Title: Neurospora crassa ethanolamine kinase (NCU02726)

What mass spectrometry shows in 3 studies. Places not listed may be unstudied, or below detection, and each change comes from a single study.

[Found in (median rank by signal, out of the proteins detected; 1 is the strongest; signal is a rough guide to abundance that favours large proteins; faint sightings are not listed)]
* mycelium: rank 900 of 3600 (1 study)
* conidia: rank 1500 of 3600 (1 study)
* cultured cells: rank 1500 of 3200 (2 studies, 1100 to 1900)